AAA family ATPase (AFG3), Candida albicans [Q5AJC2]

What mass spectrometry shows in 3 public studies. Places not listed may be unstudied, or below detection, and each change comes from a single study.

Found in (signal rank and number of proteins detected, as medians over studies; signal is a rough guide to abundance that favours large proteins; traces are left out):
- cultured cells; #1500 of 4300 (1 study)
- bone marrow-derived macrophages (Mus musculus with Candida albicans); #4000 of 9300 (1 study)

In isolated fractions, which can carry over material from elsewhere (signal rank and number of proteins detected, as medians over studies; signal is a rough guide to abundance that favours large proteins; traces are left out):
- cultured cells, mitochondria; #190 of 2000 (1 study)